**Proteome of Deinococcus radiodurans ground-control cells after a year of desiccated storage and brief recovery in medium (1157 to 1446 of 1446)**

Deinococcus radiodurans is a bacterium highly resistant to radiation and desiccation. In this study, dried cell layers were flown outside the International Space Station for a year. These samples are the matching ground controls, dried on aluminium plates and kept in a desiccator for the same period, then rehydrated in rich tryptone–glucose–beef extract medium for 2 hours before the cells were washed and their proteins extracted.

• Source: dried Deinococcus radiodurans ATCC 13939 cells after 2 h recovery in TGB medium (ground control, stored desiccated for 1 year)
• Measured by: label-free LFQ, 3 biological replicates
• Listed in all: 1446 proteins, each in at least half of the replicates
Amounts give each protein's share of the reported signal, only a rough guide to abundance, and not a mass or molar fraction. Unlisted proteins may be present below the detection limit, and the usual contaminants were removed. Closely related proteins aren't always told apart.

| rank | gene | accession | protein | amount (ppm) |
| --- | --- | --- | --- | --- |
| 1157 | DR_1203 | Q9RV27 | LmbE-related protein | 22 |
| 1158 | DR_2204 | Q9RSC1 | MutT/nudix family protein | 22 |
| 1159 | DR_B0074 | Q9RZP6 | 1-phosphofructokinase | 22 |
| 1160 | DR_0332 | Q9RXI1 | 3-octaprenyl-4-hydroxybenzoate carboxy-lyase | 22 |
| 1161 | DR_2408 | Q9RRS7 | CobW protein, putative | 22 |
| 1162 | DR_2540 | Q9RRF2 | Amidohydrolase 3 domain-containing protein | 22 |
| 1163 | DR_2428 | Q9RRR0 | Nudix hydrolase domain-containing protein | 22 |
| 1164 | DR_0105 | Q9RY46 | Uncharacterized protein | 22 |
| 1165 | DR_2022 | Q9RSV0 | VOC domain-containing protein | 22 |
| 1166 | DR_2589 | Q9RRA5 | Iron ABC transporter, permease protein, putative | 22 |
| 1167 | DR_2183 | Q9RSE1 | Uncharacterized protein | 21 |
| 1168 | DR_1957 | Q9RT12 | YbjN domain-containing protein | 21 |
| 1169 | DR_0930 | Q9RVU2 | Phosphotriesterase, putative | 21 |
| 1170 | DR_0435 | Q9RX80 | Cytochrome complex iron-sulfur subunit, putative | 21 |
| 1171 | DR_2614 | Q9RR82 | CHAD domain-containing protein | 21 |
| 1172 | ubiX | Q9RR91 | Flavin prenyltransferase UbiX | 21 |
| 1173 | DR_0613 | Q9RWQ3 | DUF1989 domain-containing protein | 21 |
| 1174 | DR_2332 | Q9RRZ7 | DNA polymerase III subunit, putative | 21 |
| 1175 | rex | Q9RVT3 | Redox-sensing transcriptional repressor Rex | 21 |
| 1176 | DR_2438 | Q9RRQ0 | Endonuclease III | 21 |
| 1177 | DR_1788 | Q9RTH6 | Uncharacterized protein | 21 |
| 1178 | DR_A0154 | Q9RYZ9 | Glucosamine--fructose-6-phosphate aminotransferase-related protein | 21 |
| 1179 | DR_0068 | Q9RY82 | Uncharacterized protein | 21 |
| 1180 | DR_A0251 | Q9RYQ7 | NADPH quinone oxidoreductase, putative | 21 |
| 1181 | DR_2176 | Q9RSE8 | Hemolysin | 21 |
| 1182 | DR_0636 | Q9RWN0 | Ribosomal RNA small subunit methyltransferase I | 20 |
| 1183 | DR_1041 | Q9RVI8 | AttH domain-containing protein | 20 |
| 1184 | DR_0551 | Q9RWW4 | Glutaryl-CoA dehydrogenase, putative | 20 |
| 1185 | DR_1346 | Q9RUN8 | Peptidase, putative | 20 |
| 1186 | DR_0248 | Q9RXQ9 | Polymerase nucleotidyl transferase domain-containing protein | 20 |
| 1187 | DR_1138 | Q9RV91 | Uncharacterized protein | 20 |
| 1188 | DR_0593 | Q9RWS2 | Beta-ketoadipate enol-lactone hydrolase, putative | 20 |
| 1189 | pth | Q9RRW3 | Peptidyl-tRNA hydrolase | 20 |
| 1190 | aroK | Q9RW93 | Shikimate kinase | 20 |
| 1191 | DR_A0200 | Q9RYV6 | Oxidoreductase, short-chain dehydrogenase/reductase family | 20 |
| 1192 | DR_0571 | Q9RWU4 | FAD dependent oxidoreductase domain-containing protein | 20 |
| 1193 | DR_1360 | Q9RUM4 | Calcineurin-like phosphoesterase domain-containing protein | 20 |
| 1194 | DR_B0011 | Q9RZV0 | Histidinol-phosphate aminotransferase | 20 |
| 1195 | recF | Q9RVE0 | DNA replication and repair protein RecF | 20 |
| 1196 | DR_B0076 | Q9RZP5 | Glycerol-3-phosphate regulon repressor | 19 |
| 1197 | DR_0250 | Q9RXQ7 | Sugar ABC transporter, permease protein | 19 |
| 1198 | cobD | Q9RZV1 | Cobalamin biosynthesis protein CobD | 19 |
| 1199 | DR_2216 | Q9RSA9 | AIM24 family protein | 19 |
| 1200 | DR_A0229 | Q9RYS9 | DUF1990 domain-containing protein | 19 |
| 1201 | folE | Q9RYB4 | GTP cyclohydrolase 1 | 19 |
| 1202 | DR_1084 | Q9RVE5 | Methylmalonyl-CoA mutase, beta subunit | 19 |
| 1203 | DR_2566 | Q9RRC6 | DUF2726 domain-containing protein | 19 |
| 1204 | DR_0280 | Q9RXN0 | Branched-chain amino acid ABC transporter, periplasmic amino acid-binding protein | 19 |
| 1205 | DR_2484 | Q9RRK5 | Uncharacterized WD repeat-containing protein DR_2484 | 19 |
| 1206 | DR_1885 | Q9RT80 | Copper chaperone PCu(A)C | 19 |
| 1207 | DR_2302 | Q9RS25 | DinB-like domain-containing protein | 19 |
| 1208 | DR_1363 | Q9RUM1 | DAGKc domain-containing protein | 19 |
| 1209 | DR_1793 | Q9RTH1 | DUF2271 domain-containing protein | 19 |
| 1210 | tdk | Q9RSY5 | Thymidine kinase | 19 |
| 1211 | comB | Q9RUI6 | Probable 2-phosphosulfolactate phosphatase | 19 |
| 1212 | dxs | Q9RUB5 | 1-deoxy-D-xylulose-5-phosphate synthase | 19 |
| 1213 | DR_A0204 | Q9RYV2 | Response regulator | 18 |
| 1214 | DR_2564 | Q9RRC8 | Phosphoglycerate mutase | 18 |
| 1215 | DR_1192 | Q9RV38 | Phosphatidate phosphatase APP1 catalytic domain-containing protein | 18 |
| 1216 | hemA | Q9RRE5 | Glutamyl-tRNA reductase | 18 |
| 1217 | DR_2089 | Q9RSN5 | Ferripyochelin-binding protein | 18 |
| 1218 | DR_0219 | Q9RXT7 | RiboL-PSP-HEPN domain-containing protein | 18 |
| 1219 | DR_0676 | Q9RWJ2 | Acetyltransferase, putative | 18 |
| 1220 | DR_1007 | Q9RVM0 | MutT/nudix family protein | 18 |
| 1221 | DR_0714 | Q9RWF5 | Uncharacterized protein | 18 |
| 1222 | DR_A0027 | Q9RZC7 | L-lysine 2,3-aminomutase | 18 |
| 1223 | DR_0345 | Q9RXG8 | Cytochrome c biogenesis protein, thiol:disulfide interchange protein | 18 |
| 1224 | DR_1405 | Q9RUI1 | Uncharacterized protein | 18 |
| 1225 | DR_1966 | Q9RT03 | Purine nucleoside phosphorylase DR_1966 | 18 |
| 1226 | coaX | Q9RX54 | Type III pantothenate kinase | 18 |
| 1227 | DR_0784 | Q9RW85 | MutT/nudix family protein | 18 |
| 1228 | DR_1183 | Q9RV47 | MazG protein | 18 |
| 1229 | lysA | Q9RTK2 | Diaminopimelate decarboxylase | 18 |
| 1230 | DR_1345 | Q9RUN9 | Membrane dipeptidase | 17 |
| 1231 | DR_1022 | Q9RVK5 | NTP pyrophosphohydrolase MazG-like domain-containing protein | 17 |
| 1232 | DR_0579 | Q9RWT6 | DNA/pantothenate metabolism flavoprotein | 17 |
| 1233 | DR_1209 | Q9RV21 | Bacterioferritin comigratory protein | 17 |
| 1234 | DR_0509 | Q9RX06 | Uncharacterized protein | 17 |
| 1235 | DR_2099 | Q9RSM5 | Uncharacterized protein | 17 |
| 1236 | DR_0621 | Q9RWP5 | MoxR protein | 17 |
| 1237 | DR_2327 | Q9RS02 | Response regulator | 17 |
| 1238 | DR_0030 | Q9RYC0 | 2-oxo acid dehydrogenase, E1 component, beta subunit | 17 |
| 1239 | DR_0932 | Q9RVU0 | Polyprenyl synthase | 16 |
| 1240 | DR_A0012 | Q9RZD7 | Cobalamin biosynthesis protein CbiX | 16 |
| 1241 | DR_0176 | Q9RXX9 | D-alanyl-D-alanine carboxypeptidase, putative | 16 |
| 1242 | dxr | Q9RU84 | 1-deoxy-D-xylulose 5-phosphate reductoisomerase | 16 |
| 1243 | DR_A0351 | Q9RYG6 | CheW-like domain-containing protein | 16 |
| 1244 | purH | Q9RW01 | Bifunctional purine biosynthesis protein PurH | 16 |
| 1245 | cobQ | Q9RZU9 | Cobyric acid synthase | 16 |
| 1246 | DR_1698 | Q9RTQ8 | tRNA-dihydrouridine(20/20a) synthase | 16 |
| 1247 | DR_A0123 | Q9RZ30 | Arsenate reductase | 16 |
| 1248 | DR_A0125 | Q9RZ28 | SWIM-type domain-containing protein | 16 |
| 1249 | DR_1443 | Q9RUE4 | Phosphohydrolase | 16 |
| 1250 | cinA | O32508 | CinA-like protein | 16 |
| 1251 | DR_2017 | Q9RSV5 | ArgE/DapE/Acy1 family protein | 16 |
| 1252 | ddrA | Q9RX92 | Single-stranded DNA-binding protein DdrA | 16 |
| 1253 | DR_1225 | Q9RV05 | Mannosyltransferase, putative | 16 |
| 1254 | DR_C0009 | Q9RZH5 | KAP NTPase domain-containing protein | 16 |
| 1255 | DR_0104 | Q9RY47 | Uncharacterized protein | 16 |
| 1256 | DR_1319 | Q9RUR3 | Uncharacterized protein | 15 |
| 1257 | DR_0659 | Q9RWK7 | FrnE protein | 15 |
| 1258 | DR_0182 | Q9RXX3 | Glutamate synthase, small subunit | 15 |
| 1259 | DR_2342 | Q9RRZ0 | Uncharacterized protein | 15 |
| 1260 | DR_1070 | Q9RVF9 | Uncharacterized peptidase DR_1070 | 15 |
| 1261 | DR_0737 | Q9RWD2 | Uncharacterized protein | 15 |
| 1262 | DR_0434 | Q9RX81 | Cytochrome C6, putative | 15 |
| 1263 | DR_A0034 | Q9RZC0 | UDP-galactose-lipid carrier transferase | 15 |
| 1264 | DR_2517 | Q9RRH4 | Uncharacterized protein | 15 |
| 1265 | DR_B0073 | Q9RZP7 | PTS system, fructose-specific IIBC component | 15 |
| 1266 | DR_1888 | Q9RT77 | Acetoacetate decarboxylase | 15 |
| 1267 | DR_0692 | Q9RWH6 | Nitrogen regulatory protein P-II | 15 |
| 1268 | DR_1691 | Q9RTR5 | Heat shock protein-related protein | 15 |
| 1269 | DR_1390 | Q9RUJ6 | DUF1684 domain-containing protein | 15 |
| 1270 | DR_1387 | Q9RUJ9 | N-acetylmuramoyl-L-alanine amidase, putative | 14 |
| 1271 | DR_A0098 | Q9RZ56 | Uncharacterized protein | 14 |
| 1272 | DR_1535 | Q9RU59 | Alpha/beta hydrolase | 14 |
| 1273 | DR_A0202 | Q9RYV4 | Superoxide dismutase (SodC), Cu-Zn family | 14 |
| 1274 | DR_1219 | Q9RV11 | Ferrous iron transport protein B | 14 |
| 1275 | DR_2229 | Q9RS98 | Uncharacterized protein | 14 |
| 1276 | DR_2029 | Q9RSU4 | DUF402 domain-containing protein | 14 |
| 1277 | DR_A0048 | Q9RZA6 | Mannose-6-phosphate isomerase, putative | 14 |
| 1278 | DR_A0131 | Q9RZ22 | Helicase | 14 |
| 1279 | DR_2333 | Q9RRZ6 | NADH oxidase-related protein | 14 |
| 1280 | DR_1330 | Q9RUQ2 | Uncharacterized isomerase DR_1330 | 14 |
| 1281 | DR_1524 | Q9RU70 | Cephalosporin acylase | 14 |
| 1282 | DR_A0073 | Q9RZ81 | Cation-transporting P-type ATPase | 14 |
| 1283 | DR_1298 | Q9RUT4 | Radical SAM core domain-containing protein | 14 |
| 1284 | DR_1588 | Q9RU08 | Aminotransferase, class I, putative | 14 |
| 1285 | bphP | Q9RZA4 | Bacteriophytochrome | 14 |
| 1286 | DR_A0011 | Q9RZD8 | Uroporphyrin-III C-methyltransferase/uroporphyrinogen-III synthase | 14 |
| 1287 | DR_0918 | Q9RVV4 | MoxR-related protein | 14 |
| 1288 | DR_2581 | Q9RRB3 | LytR/CspA/Psr family protein | 13 |
| 1289 | DR_A0066 | Q9RZ88 | N-acetylglucosamine-6-phosphate deacetylase | 13 |
| 1290 | lgt | Q9RW62 | Phosphatidylglycerol--prolipoprotein diacylglyceryl transferase | 13 |
| 1291 | DR_2609 | Q9RR86 | BrkB protein, putative | 13 |
| 1292 | DR_2553 | Q9RRD9 | Carbohydrate kinase, putative | 13 |
| 1293 | DR_0827 | Q9RW42 | Hydrolase, CbbY/CbbZ/GpH/YieH family | 13 |
| 1294 | DR_B0089 | Q9RZN4 | Uncharacterized protein | 13 |
| 1295 | DR_A0358 | Q9RYG0 | Phosphatidate phosphatase APP1 catalytic domain-containing protein | 13 |
| 1296 | lysK | Q9RUH3 | [LysW]-lysine hydrolase | 13 |
| 1297 | DR_A0060 | Q9RZ94 | AB hydrolase-1 domain-containing protein | 13 |
| 1298 | DR_2514 | Q9RRH7 | Phospholipid/glycerol acyltransferase domain-containing protein | 13 |
| 1299 | DR_0795 | Q9RW74 | Uncharacterized protein | 13 |
| 1300 | DR_1712 | Q9RTP5 | Extracellular solute-binding protein, family 5 | 13 |
| 1301 | DR_0682 | Q9RWI6 | N-acetyltransferase domain-containing protein | 13 |
| 1302 | DR_1326 | Q9RUQ6 | Carboxymethylenebutenolidase-related protein | 13 |
| 1303 | DR_1409 | Q9RUH7 | Uncharacterized protein | 13 |
| 1304 | DR_2440 | Q9RRP8 | NifR3 protein | 13 |
| 1305 | DR_2608 | Q9RR87 | Fluoroacetyl-CoA-specific thioesterase-like domain-containing protein | 13 |
| 1306 | DR_0991 | Q9RVN6 | Aminotransferase, class V | 13 |
| 1307 | DR_0479 | Q9RX36 | Penicillin-binding protein 1 | 13 |
| 1308 | DR_C0041 | Q9RZE9 | Uncharacterized protein | 13 |
| 1309 | DR_1747 | Q9RTL3 | LAO/AO transport system kinase | 13 |
| 1310 | DR_B0080 | Q9RZP2 | 3-alpha-hydroxysteroid dehydrogenase, putative | 13 |
| 1311 | DR_1053 | Q9RVH6 | Hydrolase, putative | 13 |
| 1312 | DR_A0304 | Q9RYK8 | Rhodanese domain-containing protein | 13 |
| 1313 | tgt | Q9RRB5 | Queuine tRNA-ribosyltransferase | 12 |
| 1314 | DR_0964 | Q9RVQ8 | Carboxypeptidase-related protein | 12 |
| 1315 | DR_1929 | Q9RT37 | Glycerol uptake facilitator protein | 12 |
| 1316 | DR_1756 | Q9RTK4 | Periplasmic serine protease Do, putative | 12 |
| 1317 | DR_2239 | Q9RS88 | Acetylornithine deacetylase, putative | 12 |
| 1318 | DR_A0301 | Q9RYL1 | Methylamine utilization protein | 12 |
| 1319 | DR_0338 | Q9RXH5 | Uncharacterized protein | 12 |
| 1320 | DR_0836 | Q9RW33 | NurA domain-containing protein | 12 |
| 1321 | DR_1491 | Q9RUA1 | Carboxyl-terminal protease, putative | 12 |
| 1322 | DR_0235 | Q9RXS1 | 6-aminohexanoate-cyclic-dimer hydrolase | 12 |
| 1323 | DR_0153 | Q9RY01 | Riboflavin-specific deaminase | 12 |
| 1324 | DR_A0250 | Q9RYQ8 | Acyl-CoA dehydrogenase, putative | 12 |
| 1325 | DR_1917 | Q9RT49 | N-acetyltransferase domain-containing protein | 12 |
| 1326 | DR_0962 | Q9RVR0 | NADPH-dependent FMN reductase-like domain-containing protein | 12 |
| 1327 | DR_0861 | Q9RW08 | Phytoene dehydrogenase | 12 |
| 1328 | DR_1217 | Q9RV13 | Transcriptional regulator, IclR family | 12 |
| 1329 | DR_1058 | Q9RVH1 | N-acetyltransferase domain-containing protein | 11 |
| 1330 | DR_2159 | Q9RSG5 | Peptidoglycan binding-like domain-containing protein | 11 |
| 1331 | DR_2268 | Q9RS59 | Aminotransferase, class I | 11 |
| 1332 | DR_A0257 | Q9RYQ2 | Ankyrin-related protein | 11 |
| 1333 | DR_0279 | Q9RXN1 | HotDog ACOT-type domain-containing protein | 11 |
| 1334 | DR_A0266 | Q9RYP4 | AAA+ ATPase domain-containing protein | 11 |
| 1335 | xseA | Q9RXW9 | Exodeoxyribonuclease 7 large subunit | 11 |
| 1336 | DR_A0124 | Q9RZ29 | Calcineurin-like phosphoesterase domain-containing protein | 11 |
| 1337 | DR_1126 | Q9RVA3 | Single-stranded-DNA-specific exonuclease, putative | 11 |
| 1338 | DR_1060 | Q9RVG9 | AAA+ ATPase domain-containing protein | 11 |
| 1339 | DR_0442 | Q9RX73 | Twitching motility protein | 11 |
| 1340 | DR_0803 | Q9RW66 | Uncharacterized protein | 11 |
| 1341 | DR_B0143 | Q9RZI5 | McrB-related protein | 11 |
| 1342 | DR_2032 | Q9RSU1 | Methylmalonyl-CoA mutase, alpha subunit, chain B | 11 |
| 1343 | DR_0403 | Q9RXB2 | Inosine-uridine preferring nucleoside hydrolase | 11 |
| 1344 | truA | Q9RS37 | tRNA pseudouridine synthase A | 11 |
| 1345 | DR_0993 | Q9RVN4 | Roadblock/LAMTOR2 domain-containing protein | 10 |
| 1346 | DR_A0059 | Q9RZ95 | Transcription regulator PadR N-terminal domain-containing protein | 10 |
| 1347 | yqgF | Q9RRI2 | Ribonuclease YqgF | 10 |
| 1348 | DR_0643 | Q9RWM3 | N-6 adenine-specific DNA restriction methylase, putative | 10 |
| 1349 | DR_1950 | Q9RT19 | Ferredoxin, putative | 10 |
| 1350 | DR_0019 | Q9RYD1 | Adhesin domain-containing protein | 10 |
| 1351 | DR_0224 | Q9RXT2 | Phosphoribosylformylglycinamidine synthase subunit PurS | 10 |
| 1352 | trpD | Q9RTJ5 | Anthranilate phosphoribosyltransferase | 10 |
| 1353 | DR_1744 | Q9RTL6 | Uncharacterized protein | 10 |
| 1354 | DR_2241 | Q9RS86 | Ribosomal protein S2-related protein | 10 |
| 1355 | DR_1332 | Q9RUQ0 | Uncharacterized protein | 10 |
| 1356 | DR_2136 | Q9RSI8 | DUF3108 domain-containing protein | 10 |
| 1357 | truB | Q9RUQ9 | tRNA pseudouridine synthase B | 9.9 |
| 1358 | DR_0866 | Q9RW03 | Lipopolysaccharide biosynthesis protein-related protein | 9.9 |
| 1359 | DR_1222 | Q9RV08 | Polysaccharide deacetylase, putative | 9.8 |
| 1360 | DR_2625 | Q9RR72 | Lipid-A-disaccharide synthase | 9.7 |
| 1361 | alr | Q9RVE3 | Alanine racemase | 9.5 |
| 1362 | DR_0215 | Q9RXU1 | Aminotransferase, class V | 9.5 |
| 1363 | DR_1527 | Q9RU67 | Uncharacterized protein | 9.3 |
| 1364 | perR | A0A075IPU7 | Peroxide stress regulator PerR | 9.2 |
| 1365 | DR_0849 | Q9RW20 | Uncharacterized protein | 9.2 |
| 1366 | DR_0406 | Q9RXA9 | ABC transporter, ATP-binding protein | 9.1 |
| 1367 | DR_0826 | Q9RW43 | Uncharacterized protein | 8.9 |
| 1368 | DR_A0233 | Q9RYS5 | Oxidoreductase, iron-sulfur subunit | 8.9 |
| 1369 | DR_2598 | Q9RR96 | Uncharacterized protein | 8.7 |
| 1370 | DR_0729 | Q9RWE0 | Hydrolase, CbbY/CbbZ/GpH/YieH family | 8.6 |
| 1371 | DR_0205 | Q9RXV1 | ABC transporter, ATP-binding protein | 8.6 |
| 1372 | DR_B0038 | Q9RZS6 | Uncharacterized protein | 8.6 |
| 1373 | coaD | Q9RWM4 | Phosphopantetheine adenylyltransferase | 8.5 |
| 1374 | DR_2118 | Q9RSK6 | Branched-chain amino acid ABC transporter, ATP-binding protein | 8.4 |
| 1375 | DR_A0068 | Q9RZ86 | CoA transferase, subunit A | 8.4 |
| 1376 | DR_0790 | Q9RW79 | Quinate/shikimate 5-dehydrogenase/glutamyl-tRNA reductase domain-containing protein | 8.3 |
| 1377 | rlmN | Q9RVT6 | Probable dual-specificity RNA methyltransferase RlmN | 8.3 |
| 1378 | DR_2147 | Q9RSH7 | HAD family phosphatase | 8.3 |
| 1379 | DR_B0017 | Q9RZU4 | Iron-chelator utilization protein, putative | 8.2 |
| 1380 | DR_1463 | Q9RUC6 | Uncharacterized protein | 8.1 |
| 1381 | DR_A0120 | Q9RZ33 | Luciferase-like domain-containing protein | 8.1 |
| 1382 | DR_1815 | Q9RTF0 | 5-formyltetrahydrofolate cyclo-ligase | 8 |
| 1383 | DR_2196 | Q9RSC9 | DUF945 domain-containing protein | 7.8 |
| 1384 | treZ | Q9RX51 | Malto-oligosyltrehalose trehalohydrolase | 7.8 |
| 1385 | DR_0155 | Q9RXZ9 | Riboflavin biosynthesis protein RibBA | 7.8 |
| 1386 | DR_2546 | Q9RRE6 | Protein kinase domain-containing protein | 7.8 |
| 1387 | hisF | Q9RWD7 | Imidazole glycerol phosphate synthase subunit HisF | 7.7 |
| 1388 | DR_A0368 | Q9RYF0 | Glycosyltransferase | 7.7 |
| 1389 | DR_0340 | Q9RXH3 | Folyl-polyglutamate synthetase | 7.7 |
| 1390 | DR_0793 | Q9RW76 | Bacterial bifunctional deaminase-reductase C-terminal domain-containing protein | 7.7 |
| 1391 | DR_A0334 | Q9RYH8 | PPM-type phosphatase domain-containing protein | 7.6 |
| 1392 | DR_0791 | Q9RW78 | Chloride peroxidase, putative | 7.6 |
| 1393 | DR_0430 | Q9RX85 | RtcB protein | 7.4 |
| 1394 | uppS | Q9RRP1 | Isoprenyl transferase | 7.4 |
| 1395 | DR_1823 | Q9RTE2 | Metallo-beta-lactamase domain-containing protein | 7.4 |
| 1396 | DR_1542 | Q9RU52 | Propionyl-CoA carboxylase, beta subunit, putative | 7.4 |
| 1397 | DR_1072 | Q9RVF7 | Acetyl-CoA acetyltransferase | 7.4 |
| 1398 | DR_0947 | Q9RVS5 | Isochorismatase-like domain-containing protein | 7.3 |
| 1399 | DR_2398 | Q9RRT7 | Pyridoxamine 5'-phosphate oxidase N-terminal domain-containing protein | 7 |
| 1400 | DR_1379 | Q9RUK5 | Transcriptional repressor, TetR family | 7 |
| 1401 | DR_1260 | Q9RUX0 | Calcineurin-like phosphoesterase domain-containing protein | 6.7 |
| 1402 | DR_1685 | Q9RTS1 | Chromosome partitioning protein, ParA family | 6.5 |
| 1403 | DR_1549 | Q9RU45 | M23ase beta-sheet core domain-containing protein | 6.5 |
| 1404 | DR_2478 | Q9RRL1 | AB hydrolase-1 domain-containing protein | 6.5 |
| 1405 | DR_1238 | Q9RUZ2 | Homocitrate synthase | 6.4 |
| 1406 | DR_1564 | Q9RU31 | Aminoglycoside phosphotransferase domain-containing protein | 6.4 |
| 1407 | DR_2214 | Q9RSB1 | Phosphoribosyltransferase domain-containing protein | 6.4 |
| 1408 | DR_A0164 | Q9RYY9 | Thioredoxin 1 | 6.4 |
| 1409 | DR_1656 | Q9RTV0 | Mg(2+) chelatase family protein | 6.2 |
| 1410 | DR_2574 | Q9RRB8 | Transcriptional regulator, HTH_3 family | 6.2 |
| 1411 | DR_0716 | Q9RWF3 | Oxidoreductase molybdopterin-binding domain-containing protein | 6.2 |
| 1412 | hisK | Q9RX45 | Probable histidinol-phosphatase | 6.2 |
| 1413 | DR_2563 | Q9RRC9 | Uncharacterized protein | 6.1 |
| 1414 | DR_0093 | Q9RY57 | Phytoene dehydrogenase, putative | 6 |
| 1415 | DR_2294 | Q9RS33 | Periplasmic divalent cation tolerance protein | 5.9 |
| 1416 | DR_0377 | Q9RXD7 | L-serine dehydratase, alpha subunit | 5.9 |
| 1417 | DR_0400 | Q9RXB5 | Uncharacterized FtsK-like protein DR_0400 | 5.8 |
| 1418 | DR_1103 | Q9RVC6 | ABC transporter, ATP-binding protein, EF-3 family | 5.7 |
| 1419 | DR_2237 | Q9RS90 | Uncharacterized protein | 5.7 |
| 1420 | DR_2516 | Q9RRH5 | Peptidase M16 C-terminal domain-containing protein | 5.6 |
| 1421 | DR_1851 | Q9RTB4 | Serine/threonine-protein kinase-related protein | 5.4 |
| 1422 | DR_2030 | Q9RSU3 | DUF4442 domain-containing protein | 5.4 |
| 1423 | DR_C0002 | Q9RZI1 | Phosphoenolpyruvate synthase-related protein | 5.2 |
| 1424 | DR_2250 | Q9RS77 | Methoxyneurosporene dehydrogenase | 5.1 |
| 1425 | DR_2145 | Q9RSH9 | ABC transporter, ATP-binding protein | 5 |
| 1426 | DR_A0142 | Q9RZ11 | Transcriptional regulator, TetR family | 4.9 |
| 1427 | DR_1485 | Q9RUA6 | Lipase, putative | 4.8 |
| 1428 | DR_0860 | Q9RW09 | Sensor histidine kinase | 4.6 |
| 1429 | DR_A0196 | Q9RYW0 | Acyl-CoA dehydrogenase, putative | 4.6 |
| 1430 | DR_0007 | Q9RYE2 | Diadenylate cyclase | 4.4 |
| 1431 | DR_0838 | Q9RW31 | Uncharacterized protein | 4.2 |
| 1432 | DR_1646 | Q9RTV7 | Nitrogen regulator, putative | 4.2 |
| 1433 | DR_0095 | Q9RY55 | ABC transporter, ATP-binding protein | 4.1 |
| 1434 | DR_1937 | Q9RT31 | Serine protease, subtilase family | 4.1 |
| 1435 | aroQ | Q9RW91 | 3-dehydroquinate dehydratase | 4.1 |
| 1436 | DR_1731 | Q9RTM9 | Glycolate oxidase subunit GlcD | 3.9 |
| 1437 | DR_1036 | Q9RVJ2 | Branched-chain amino acid ABC transporter, permease protein | 3.9 |
| 1438 | DR_1534 | Q9RU60 | Acetyltransferase, putative | 3.6 |
| 1439 | DR_0076 | Q9RY74 | Molybdopterin biosynthesis MoeA | 3.6 |
| 1440 | DR_A0238 | Q9RYS0 | FAD-dependent oxidoreductase 2 FAD-binding domain-containing protein | 3.4 |
| 1441 | DR_A0055 | Q9RZ99 | Ribokinase | 3.3 |
| 1442 | DR_1077 | Q9RVF2 | Chitooligosaccharide deacetylase | 3.2 |
| 1443 | DR_2521 | Q9RRH0 | PDZ domain-containing protein | 3.1 |
| 1444 | DR_2432 | Q9RRQ6 | N-acetyltransferase domain-containing protein | 3.1 |
| 1445 | DR_2264 | Q9RS63 | Zinc metallohydrolase, glyoxalase II family | 2.1 |
| 1446 | DR_2088 | Q9RSN6 | DUF898 domain-containing protein | 1.9 |